== M6PR, Cation-dependent mannose-6-phosphate receptor in Homo sapiens (entries 1 to 248 of 993) ==

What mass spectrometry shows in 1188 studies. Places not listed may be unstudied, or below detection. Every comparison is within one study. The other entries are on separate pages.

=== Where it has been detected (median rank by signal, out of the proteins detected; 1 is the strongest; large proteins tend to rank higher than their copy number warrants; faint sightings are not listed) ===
* MNT-1 cells: no. 290 of 5800 (2 studies, 210 to 370)
* mature monocyte-derived dendritic cells: no. 260 of 3800 (1 study)
* monocyte-derived mature dendritic cells (Homo sapiens with Human alphaherpesvirus 1): no. 280 of 3900 (1 study)
* mature monocyte-derived dendritic cells (Homo sapiens with human herpesvirus 1): no. 280 of 3800 (1 study)
* monocyte-derived mature dendritic cells: no. 290 of 3900 (1 study)
* monocyte-derived mature dendritic cells (Homo sapiens with Human alphaherpesvirus 2): no. 300 of 3900 (1 study)
* mature monocyte-derived dendritic cells (Homo sapiens with human herpesvirus 2): no. 320 of 3800 (1 study)
* bile duct: no. 370 of 4600 (1 study)
* LS1034 cells: no. 540 of 7900 (1 study)
* 451Lu cells: no. 390 of 4000 (1 study)
* vertebral bone marrow: no. 180 of 760 (1 study)
* AMO-1 cells: no. 490 of 5300 (1 study)
* SK-MEL-2 cells: no. 590 of 6600 (1 study)
* Merkel cell carcinoma xenograft tumor (Homo sapiens with Mus musculus): no. 810 of 11000 (1 study)
* CD4+ CAR-T cells: no. 590 of 5100 (1 study)
* HT-1080 cells: no. 600 of 5000 (5 studies, 430 to 1500)
* OMM2.5 cells: no. 500 of 3400 (1 study)
* MDA-MB-435 cells: no. 390 of 2000 (1 study)
* HPNE cells: no. 620 of 4900 (1 study)
* microglia: no. 750 of 7200 (1 study)
* A549-ACE2 cells (Homo sapiens with Severe acute respiratory syndrome-related coronavirus): no. 680 of 5700 (1 study)
* macrophages: no. 540 of 3600 (2 studies, 150 to 930)
* metastatic pancreatic ductal adenocarcinoma tumor: no. 760 of 7000 (1 study)
* SK-MEL-147 cells: no. 820 of 8000 (1 study)
* Ishikawa cells: no. 670 of 5400 (2 studies, 550 to 800)
* EBC-1 cells: no. 650 of 5000 (2 studies, 390 to 920)
* monocyte-derived macrophages: no. 660 of 5000 (8 studies, middle half 600 to 1300)
* HEL cells: no. 690 of 5500 (1 study)
* BeWo b30 cells: no. 610 of 4000 (1 study)
* ML-2 cells: no. 760 of 5800 (1 study)
* 3D bone model: no. 580 of 3300 (1 study)
* LX-2 cells: no. 860 of 7300 (2 studies, 780 to 940)
* circulating osteoprogenitor cells: no. 540 of 2900 (1 study)
* peripheral blood mononuclear cells: no. 780 of 5900 (5 studies, 680 to 3800)
* CD8+ T cell clones: no. 540 of 2800 (1 study)
* A375R cells: no. 770 of 5600 (1 study)
* Ewing sarcoma cells: no. 900 of 7300 (1 study)
* iPSC-derived cardioids: no. 730 of 4600 (1 study)
* NT2-D1 cells: no. 750 of 4800 (1 study)
* vertebra: no. 820 of 5700 (1 study)
* CD8+ CAR-T cells: no. 880 of 6400 (1 study)
* JHOC-5 cells: no. 920 of 6900 (2 studies, 590 to 1200)
* HL-60 cells: no. 810 of 5400 (5 studies, 640 to 1600)
* 1411H cells: no. 520 of 2100 (1 study)
* pelvis: no. 880 of 5400 (1 study)
* MUTZ-3 cells: no. 790 of 4200 (1 study)
* thoracic aorta: no. 1000 of 6800 (1 study)
* dentate gyrus: no. 860 of 4900 (1 study)
* HEK293A cells: no. 820 of 4400 (1 study)
* proximal tubular epithelial cells: no. 990 of 6400 (1 study)
* SK-MEL-28 cells: no. 1000 of 7000 (2 studies, 980 to 1100)
* MFM223 and MDA-MB-231 cells: no. 1000 of 6900 (1 study)
* ERα-CALUX cells: no. 870 of 4700 (1 study)
* ME-1 cells: no. 960 of 5800 (1 study)
* BT-549 cells: no. 1100 of 7000 (3 studies, 1100 to 2400)
* SK-MEL-239 cells: no. 900 of 4700 (1 study)
* LPS141 cells: no. 1100 of 6600 (1 study)
* iPSC-derived macrophages: no. 890 of 4500 (4 studies, 530 to 1700)
* U-87 MG cells: no. 1200 of 7400 (3 studies, 1100 to 3500)
* NCI-H23 cells: no. 1000 of 5400 (2 studies, 660 to 1300)
* HFFF2 cells (Homo sapiens with Human betaherpesvirus 5): no. 1100 of 6800 (1 study)
* myotubes: no. 830 of 3700 (2 studies, 640 to 1000)
* platelets: no. 760 of 3100 (7 studies, 350 to 1300)
* monocyte-derived dendritic cells: no. 630 of 2100 (1 study)
* NCI-H2030 cells: no. 1000 of 5600 (2 studies, 960 to 1100)
* pancreatic stellate cells: no. 910 of 4200 (1 study)
* LN-229 cells: no. 620 of 2000 (2 studies, 180 to 1100)
* MOLT-16 cells: no. 820 of 3400 (1 study)
* Kasumi-1 cells: no. 1000 of 5200 (2 studies, 940 to 1100)
* ACHN cells: no. 840 of 3400 (1 study)
* MOLM-13 cells: no. 1100 of 5800 (3 studies, 190 to 2200)
* SIG-M5 cells: no. 1100 of 5800 (1 study)
* BLM cells: no. 1300 of 7700 (1 study)
* BEAS-2B cells: no. 1000 of 5100 (2 studies, 920 to 1200)
* HMy2.C1R cells: no. 1300 of 7700 (1 study)
* leukemic stem/progenitor cells: no. 1300 of 7800 (1 study)
* NB4 cells: no. 1000 of 4900 (2 studies, 710 to 1300)
* SeAx cells: no. 860 of 3500 (1 study)
* AML blasts: no. 1100 of 5800 (2 studies, 1000 to 1200)
* cerebral thrombus: no. 340 of 530 (1 study)
* liver spheroids: no. 1100 of 5900 (1 study)
* SK-HEP-1 cells: no. 900 of 3600 (1 study)
* Caki-1 cells: no. 860 of 3400 (1 study)
* IMR-90 cells: no. 1300 of 7500 (1 study)
* PLB-985 cells: no. 1100 of 5900 (1 study)
* pancreatic duct-like organoids: no. 1100 of 5200 (2 studies, 1000 to 1200)
* iPSC-derived midbrain progenitor cells: no. 1200 of 6700 (1 study)
* pericytes (Homo sapiens with Severe acute respiratory syndrome coronavirus 2): no. 1200 of 6500 (1 study)
* occipital artery: no. 980 of 4200 (1 study)
* BT12 cells: no. 740 of 2400 (1 study)
* A431 cells: no. 1400 of 7900 (3 studies, 1100 to 1500)
* peripheral blood leukemia cells: no. 1100 of 5600 (3 studies, 1000 to 1600)
* OCI-AML2 cells: no. 1100 of 5200 (2 studies, 880 to 1300)
* placenta barrier model: no. 1300 of 7000 (1 study)
* astrocytes (Homo sapiens with Severe acute respiratory syndrome coronavirus 2): no. 1200 of 5600 (1 study)
* U1 cells (Homo sapiens with Human immunodeficiency virus 1): no. 1200 of 6400 (1 study)
* WM239A cells: no. 1300 of 7200 (1 study)
* articular chondrocytes: no. 1300 of 7200 (1 study)
* OPM-2 cells: no. 1400 of 8100 (1 study)
* MV4-11 cells: no. 1300 of 6300 (6 studies, 580 to 2300)
* monocytes: no. 850 of 2900 (4 studies, 810 to 1300)
* bronchoalveolar lavage fluid: no. 1100 of 4600 (1 study)
* astrocytes (Homo sapiens with Human immunodeficiency virus 1 with Severe acute respiratory syndrome coronavirus 2): no. 1200 of 5600 (1 study)
* melanoma: no. 1400 of 7300 (3 studies, 590 to 2600)
* AML cells: no. 1300 of 5800 (4 studies, 530 to 3000)
* monocytes (Homo sapiens with Zika virus): no. 880 of 2800 (1 study)
* THP-1 cells: no. 1100 of 4800 (17 studies, middle half 730 to 1800)
* intermediate monocytes: no. 1100 of 4100 (1 study)
* midbrain organoids: no. 1300 of 6300 (1 study)
* PL-21 cells: no. 1300 of 5700 (1 study)
* 2102Ep cells: no. 940 of 3200 (1 study)
* amnion: no. 770 of 2100 (1 study)
* gastric cancer cell lines: no. 1500 of 7500 (1 study)
* giant cell tumor of bone cells: no. 1400 of 7000 (1 study)
* keratinocytes: no. 1100 of 4100 (4 studies, 910 to 2200)
* SK-N-SH cells (Homo sapiens with Severe acute respiratory syndrome coronavirus 2): no. 1200 of 4600 (1 study)
* MM.1S cells: no. 1300 of 5600 (8 studies, middle half 930 to 2300)
* CHME3 cells: no. 1000 of 3800 (1 study)
* pancreatic neuroendocrine neoplasm: no. 1400 of 7000 (1 study)
* BT-20 cells: no. 1500 of 8100 (1 study)
* lung adenocarcinoma cells: no. 1300 of 5600 (3 studies, 720 to 2100)
* QH cells: no. 1000 of 3500 (1 study)
* sweat: no. 530 of 920 (2 studies, 520 to 530)
* naive B cells: no. 1000 of 3300 (2 studies, 720 to 1300)
* PEO1 cells: no. 1400 of 6300 (1 study)
* tonsil: no. 1200 of 5000 (1 study)
* EOL-1 cells: no. 1400 of 5900 (1 study)
* chorionic villus: no. 460 of 680 (1 study)
* OMM2.3 cells: no. 1000 of 3300 (1 study)
* iPSC-derived microglia: no. 1200 of 4800 (4 studies, 480 to 1600)
* SaOS-2 cells: no. 1500 of 7000 (1 study)
* CaOV3 cells: no. 1300 of 5000 (1 study)
* MO3.13 cells: no. 800 of 2000 (1 study)
* liver metastasis: no. 1500 of 7000 (1 study)
* amniotic fluid cells: no. 940 of 2700 (1 study)
* CD34+ bone marrow cells: no. 1200 of 4100 (1 study)
* U2OS cells: no. 1300 of 4800 (20 studies, middle half 1000 to 2800)
* differentiated neural progenitor cells: no. 1400 of 5900 (1 study)
* 92-1 cells: no. 990 of 2900 (1 study)
* adipose-derived stem cells: no. 1000 of 3100 (1 study)
* CD4+ T cells: no. 1600 of 7700 (3 studies, 1500 to 1700)
* CHLA-266 cells: no. 960 of 2700 (1 study)
* transplanted colon organoids: no. 1300 of 4700 (1 study)
* EGI-1 cells: no. 1400 of 5800 (1 study)
* iPSC-derived astrocytes: no. 1500 of 6800 (4 studies, 910 to 3200)
* HEL92.1.7 cells: no. 1400 of 5800 (1 study)
* pericytes (Homo sapiens with Human immunodeficiency virus 1 with Severe acute respiratory syndrome coronavirus 2): no. 1500 of 6500 (1 study)
* prostate cancer organoids: no. 1600 of 7100 (1 study)
* MelJuSo cells: no. 1300 of 5000 (2 studies, 1100 to 1500)
* SiHa cells (Homo sapiens with Human papillomavirus type 16): no. 1200 of 3900 (1 study)
* ovarian tumor: no. 1600 of 7300 (3 studies, 1200 to 2000)
* KM12SM cells: no. 1500 of 6700 (1 study)
* OSU-CLL cells: no. 540 of 840 (1 study)
* RS4;11 cells: no. 1400 of 5800 (1 study)
* sonicate fluid: no. 980 of 2700 (1 study)
* UT-7 cells: no. 1400 of 5900 (1 study)
* mobilized peripheral blood CD34+ cells: no. 1700 of 8300 (1 study)
* prostate cancer cells: no. 1700 of 8400 (2 studies, 860 to 2600)
* OCI-AML5 cells: no. 1400 of 5900 (1 study)
* SU.86.86 cells: no. 1700 of 7900 (1 study)
* trophectoderm stem cells: no. 1000 of 3000 (1 study)
* KM12C cells: no. 1600 of 6800 (1 study)
* CCRF-CEM cells: no. 1100 of 3600 (1 study)
* intestine: no. 920 of 2400 (2 studies, 270 to 1600)
* KG-1a cells: no. 1500 of 6000 (1 study)
* tumor pericytes: no. 1400 of 5600 (1 study)
* THP-1 cells (Homo sapiens with Semliki Forest virus): no. 1300 of 4900 (1 study)
* OVCAR-3 cells: no. 1600 of 7300 (3 studies, 790 to 2100)
* mesenchymal stem cells: no. 1300 of 4800 (4 studies, 1100 to 3300)
* HD-MB03 cells: no. 1300 of 4300 (2 studies, 670 to 1800)
* Calu-3 cells: no. 1700 of 7400 (2 studies, 1300 to 2000)
* A375 cells: no. 1500 of 5900 (14 studies, middle half 1000 to 2000)
* JSQ-3 cells: no. 1100 of 3300 (1 study)
* A549 cells (Homo sapiens with Influenza A virus): no. 1800 of 8600 (3 studies, 1600 to 1800)
* iPSC-derived midbrain dopaminergic neurons: no. 1600 of 6800 (2 studies, 1300 to 1800)
* OCI-AML3 cells: no. 1200 of 4100 (3 studies, 800 to 1400)
* Capan-2 cells: no. 950 of 2400 (3 studies, 840 to 980)
* DKFZ-BT66 cells: no. 1500 of 5700 (1 study)
* pheochromocytoma cells: no. 1200 of 3600 (1 study)
* SCC-25 cells: no. 1100 of 3300 (1 study)
* 143B cells: no. 1300 of 4500 (1 study)
* low-grade serous ovarian carcinoma cell lines: no. 1400 of 5500 (1 study)
* hepatic stellate cells: no. 1600 of 6400 (1 study)
* Huh7 cells (Homo sapiens with Dengue virus): no. 830 of 1800 (1 study)
* Panc 10.05 cells: no. 1400 of 5500 (1 study)
* T cells: no. 1200 of 3700 (7 studies, 610 to 1700)
* SD-1 cells: no. 1500 of 5700 (1 study)
* HSMM-C3 cells: no. 1300 of 4100 (1 study)
* bladder cancer cell lines: no. 1400 of 4900 (1 study)
* HFE145 cells: no. 960 of 2400 (1 study)
* acute myeloid leukemia cells: no. 1300 of 4300 (1 study)
* adipose tissue mast cells: no. 1100 of 3000 (1 study)
* colon goblet cells: no. 1600 of 6800 (1 study)
* RH36 cells: no. 1300 of 4300 (1 study)
* A549 cells: no. 1600 of 6300 (28 studies, middle half 1100 to 2600)
* glioma stem cells: no. 1700 of 7000 (3 studies, 1600 to 4800)
* U937 cells: no. 1500 of 5400 (6 studies, 1200 to 1600)
* KM12L4a cells: no. 1500 of 5600 (1 study)
* iPSC-derived myoblasts: no. 1500 of 5700 (1 study)
* RCC4 cells: no. 1600 of 6300 (1 study)
* peripheral blood AML blasts: no. 1500 of 5500 (1 study)
* SET-2 cells: no. 1500 of 5900 (1 study)
* QBI-293 cells: no. 1700 of 7000 (1 study)
* induced hepatocytes: no. 1500 of 5900 (1 study)
* imBMEP-A cells: no. 1200 of 3500 (1 study)
* patient-derived tumoroids: no. 1600 of 6600 (1 study)
* LOUCY cells: no. 1200 of 3600 (1 study)
* skin mast cells: no. 1100 of 2900 (1 study)
* H4 cells: no. 1500 of 5100 (1 study)
* NCI-H838 cells: no. 1100 of 3100 (1 study)
* astrocytes: no. 1300 of 4000 (3 studies, 1200 to 1600)
* SW620 cells: no. 1700 of 6500 (5 studies, 1500 to 2300)
* THP-1 macrophages: no. 1300 of 4000 (10 studies, middle half 1100 to 1900)
* AC16 cells: no. 1700 of 6500 (2 studies, 790 to 2500)
* Calu-3 cells (Homo sapiens with Severe acute respiratory syndrome coronavirus 2): no. 1800 of 7400 (4 studies, 1400 to 4300)
* SK-N-BE(2)-C cells: no. 1400 of 4700 (1 study)
* HCT-15 cells: no. 1600 of 5900 (2 studies, 570 to 2600)
* skull: no. 1300 of 4200 (2 studies, 1100 to 1600)
* K029A cells: no. 1700 of 6600 (1 study)
* SUM159PT cells: no. 1500 of 5500 (5 studies, 840 to 2200)
* CuFi-5 cells: no. 1300 of 3700 (1 study)
* intestinal organoid monolayers (Homo sapiens with microbial community): no. 1700 of 6300 (1 study)
* Caco-2 cells: no. 1400 of 4500 (7 studies, 510 to 2000)
* AC16 cells (Homo sapiens with Severe acute respiratory syndrome coronavirus 2): no. 1400 of 4400 (1 study)
* T2 cells: no. 1400 of 4700 (1 study)
* HSC-6 cells: no. 1200 of 3200 (1 study)
* Huh7 cells: no. 1800 of 7000 (12 studies, middle half 1300 to 2800)
* colon organoids: no. 1200 of 3300 (3 studies, 1200 to 1700)
* HMEC-1 cells: no. 1200 of 3300 (1 study)
* KBM-7 cells: no. 1800 of 7500 (1 study)
* peripheral blood leukocytes: no. 1300 of 4100 (1 study)
* hematopoietic stem cells: no. 1200 of 3500 (1 study)
* RKO cells: no. 1500 of 5200 (9 studies, middle half 1200 to 1600)
* HGEK-16 gingival keratinocytes (Homo sapiens with Aggregatibacter actinomycetemcomitans): no. 1200 of 3300 (1 study)
* TEX cells: no. 1700 of 6800 (1 study)
* appendix: no. 960 of 2000 (1 study)
* CD8+ T cells: no. 1100 of 2600 (3 studies, 910 to 1400)
* PEER cells: no. 1200 of 3400 (1 study)
* telencephalic organoids: no. 1600 of 5900 (1 study)
* UMRC-2 cells: no. 1000 of 2400 (1 study)
* thrombus: no. 900 of 1800 (2 studies, 510 to 1300)
* pancreatic tumor: no. 1500 of 5100 (4 studies, 1200 to 3800)
* podocytes: no. 1100 of 2700 (2 studies, 830 to 1400)
* interventricular septum: no. 1600 of 5400 (1 study)
* EA.hy926 cells: no. 1900 of 7900 (2 studies, 1500 to 2300)
* bone marrow mesenchymal stem cells: no. 1400 of 4400 (2 studies, 610 to 2200)
* ARPE-19 cells: no. 1700 of 6600 (2 studies, 1100 to 2400)
* SCC61 cells: no. 1200 of 3300 (1 study)